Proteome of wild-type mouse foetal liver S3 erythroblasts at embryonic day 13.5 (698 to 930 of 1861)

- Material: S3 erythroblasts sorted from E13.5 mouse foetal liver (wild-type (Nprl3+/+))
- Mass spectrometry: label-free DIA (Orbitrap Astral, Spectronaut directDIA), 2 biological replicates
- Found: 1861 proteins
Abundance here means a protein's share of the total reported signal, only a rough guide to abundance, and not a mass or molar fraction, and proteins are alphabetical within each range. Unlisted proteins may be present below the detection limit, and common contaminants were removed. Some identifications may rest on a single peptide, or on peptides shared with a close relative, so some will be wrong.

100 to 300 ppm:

| gene name | accession |
| --- | --- |
| Abcb7 | Q61102 |
| Arcn1 | Q5XJY5 |
| Arg1 | Q61176 |
| Bclaf1 | Q8K019 |
| Bpgm | P15327 |
| Cbx3 | P23198 |
| Cisd2 | Q9CQB5 |
| Copb2 | O55029 |
| Ddx1 | Q91VR5 |
| Dld | O08749 |
| Dnajc9 | Q91WN1 |
| Edf1 | Q9JMG1 |
| Eif3m | Q99JX4 |
| Fasn | P19096 |
| Ipo7 | Q9EPL8 |
| Kif2a | P28740 |
| Lman1 | Q9D0F3 |
| Luc7l2 | Q7TNC4 |
| Lyz1 | P17897 |
| Map2k3 | O09110 |
| Naa15 | Q80UM3 |
| Nadk2 | Q8C5H8 |
| Ndufs2 | Q91WD5 |
| Nifk | Q91VE6 |
| Nop2 | Q922K7 |
| Nsf | P46460 |
| Nsun2 | Q1HFZ0 |
| Pfkl | P12382 |
| Postn | Q62009 |
| Ppp2ca | P63330 |
| Ppp2r1a | Q76MZ3 |
| Prdx4 | O08807 |
| Prpf3 | Q922U1 |
| Psmb4 | P99026 |
| Psmd14 | O35593 |
| Psmd5 | Q8BJY1 |
| Psmd9 | Q9CR00 |
| Rcc1 | Q8VE37 |
| Rpn2 | Q9DBG6 |
| Set | Q9EQU5 |
| Sf1 | Q64213 |
| Slc7a5 | Q9Z127 |
| Srsf6 | Q3TWW8 |
| Tbcel | Q8C5W3 |
| Tln2 | Q71LX4 |
| Tra2b | P62996 |
| Trir | Q9D735 |
| Ubap2l | Q80X50 |
| Uchl5 | Q9WUP7 |
| Usp15 | Q8R5H1 |
| Wbp11 | Q923D5 |
| Wdhd1 | P59328 |
| Wdr1 | O88342 |

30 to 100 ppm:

| gene | accession |
| --- | --- |
| Abcg2 | Q7TMS5 |
| Acaa2 | Q8BWT1 |
| Actr1a | P61164 |
| Actr2 | P61161 |
| Actr3 | Q99JY9 |
| Agfg1 | Q8K2K6 |
| Ago2 | Q8CJG0 |
| Aifm1 | Q9Z0X1 |
| Aimp2 | Q8R010 |
| Ampd2 | Q9DBT5 |
| Anxa1 | P10107 |
| Ap2a2 | P17427 |
| Ap2b1 | Q9DBG3 |
| Arglu1 | Q3UL36 |
| Atp5me | Q06185 |
| Atp6v1a | P50516 |
| Atxn2l | Q7TQH0 |
| Ca1 | P13634 |
| Capns1 | O88456 |
| Ccar1 | Q8CH18 |
| Ccdc88b | Q4QRL3 |
| Cdc42 | P60766 |
| Cdc5l | Q6A068 |
| Cdca8 | Q8BHX3 |
| Cdk1 | P11440 |
| Chd4 | Q6PDQ2 |
| Cmas | Q99KK2 |
| Comp | Q9R0G6 |
| Copa | Q8CIE6 |
| Copg1 | Q9QZE5 |
| Cotl1 | Q9CQI6 |
| Ctbp1 | O88712 |
| Ctsb | P10605 |
| Ctsd | P18242 |
| Ddx23 | D3Z0M9 |
| Ddx6 | P54823 |
| Dnaja1 | P63037 |
| Dnajb6 | O54946 |
| Dnajc7 | Q9QYI3 |
| Dnm2 | P39054 |
| Dpp3 | Q99KK7 |
| Dut | Q9CQ43 |
| Efhd2 | Q9D8Y0 |
| Eif1/Eif1b | P48024 |
| Eif1ax | Q8BMJ3 |
| Eif2b5 | Q8CHW4 |
| Eif3k | Q9DBZ5 |
| F9 | P16294 |
| Faf1 | P54731 |
| Fkbp3 | Q62446 |
| Flna | Q8BTM8 |
| Fubp3 | A2AJ72 |
| Fxr1 | Q61584 |
| G6pdx | Q00612 |
| Ghitm | Q91VC9 |
| Glrx3 | Q9CQM9 |
| Gps1 | Q99LD4 |
| Grpel1 | Q99LP6 |
| Gsdma | Q9EST1 |
| Gtf2f1 | Q3THK3 |
| Gtpbp1 | O08582 |
| Has1 | Q61647 |
| Hdac1 | O09106 |
| Hdlbp | Q8VDJ3 |
| Hmga1 | P17095 |
| Hnrnpa0 | Q9CX86 |
| Hnrnpdl | Q9Z130 |
| Hsd17b10 | O08756 |
| Idh3a | Q9D6R2 |
| Idh3b | Q91VA7 |
| Igfbp2 | P47877 |
| IGHG3 | A0A4E9FT70 |
| Ilf3 | Q9Z1X4 |
| Impa1 | O55023 |
| Itih1 | Q61702 |
| Jakmip2 | D3YXK0 |
| Kif4 | P33174 |
| Ldhb | P16125 |
| Lpcat1 | Q3TFD2 |
| Lta4h | P24527 |
| Mad2l1 | Q9Z1B5 |
| Mocs3 | A2BDX3 |
| Mrto4 | Q9D0I8 |
| Nap1l4 | Q78ZA7 |
| Nat10 | Q8K224 |
| Ncaph | Q8C156 |
| Ncbp1 | Q3UYV9 |
| Ndufa10 | Q99LC3 |
| Ndufs3 | Q9DCT2 |
| Ndufv1 | Q91YT0 |
| Necap2 | Q9D1J1 |
| Nes | Q6P5H2 |
| Nhp2 | Q9CRB2 |
| Nudt5 | Q9JKX6 |
| Nup153 | E9Q3G8 |
| Nup155 | Q99P88 |
| Nup214 | Q80U93 |
| Ogt | Q8CGY8 |
| Pabpn1 | Q8CCS6 |
| Pafah1b1 | P63005 |
| Pck2 | Q8BH04 |
| Pcnp | Q6P8I4 |
| Pcyt1a | P49586 |
| Pdcd5 | P56812 |
| Pgp | Q8CHP8 |
| Pmpcb | Q9CXT8 |
| Pnn | O35691 |
| Ppat | Q8CIH9 |
| Ppp6r3 | Q922D4 |
| Prkcsh | O08795 |
| Prox2 | Q8BII1 |
| Prpf31 | Q8CCF0 |
| Prrc2c | Q3TLH4 |
| Psmb3 | Q9R1P1 |
| Psmb5 | O55234 |
| Psmb6 | Q60692 |
| Ptbp3 | Q8BHD7 |
| Ptpa | P58389 |
| Puf60 | Q3UEB3 |
| Rab10 | P61027 |
| Rab5a | Q9CQD1 |
| Rab6a | P35279 |
| Rad23b | P54728 |
| Ranbp10 | Q6VN19 |
| Rbm8a | Q9CWZ3 |
| Rfc2 | Q9WUK4 |
| Rfesd | Q8K2P6 |
| Rhoa | Q9QUI0 |
| Rnaseh2b | Q80ZV0 |
| Rpa2 | Q62193 |
| Rpl22l1 | Q9D7S7 |
| Rprd1b | Q9CSU0 |
| Rrm2 | P11157 |
| Rsu1 | Q01730 |
| RTRAF | Q9CQE8 |
| Safb | D3YXK2 |
| Sar1a | P36536 |
| Sec61b | Q9CQS8 |
| Septin2 | P42208 |
| Serpind1 | P49182 |
| Slc14a1 | Q8VHL0 |
| Slc25a12 | Q8BH59 |
| Slc25a21 | Q8BZ09 |
| Slc43a1 | Q8BSM7 |
| Slf2 | Q6P9P0 |
| Smarca4 | Q3TKT4 |
| Smu1 | Q3UKJ7 |
| Snrnp40 | Q6PE01 |
| Snrpb2 | Q9CQI7 |
| Snx3 | O70492 |
| Spcs2 | Q9CYN2 |
| Srp68 | Q8BMA6 |
| Srp72 | F8VQC1 |
| Srrm2 | Q8BTI8 |
| Suclg1 | Q9WUM5 |
| Sugt1 | Q9CX34 |
| Tal1 | P22091 |
| Tbl3 | Q8C4J7 |
| Tcerg1 | Q8CGF7 |
| Thbs4 | Q9Z1T2 |
| Tial1 | P70318 |
| Timm44 | O35857 |
| Tomm70 | Q9CZW5 |
| Top2b | Q64511 |
| Treh | Q9JLT2 |
| Trim10 | Q9WUH5 |
| Tsn | Q62348 |
| Txnrd1 | Q9JMH6 |
| Ube2c | Q9D1C1 |
| Ube2m | P61082 |
| Usp5 | P56399 |
| Usp7 | Q6A4J8 |
| Vamp8 | O70404 |
| Vim | P20152 |
| Vps13c | Q8BX70 |
| Vps16 | Q920Q4 |
| Wbp2 | P97765 |
| Xpo1 | Q6P5F9 |
| Ywhaq | P68254 |
| Zc3h15 | Q3TIV5 |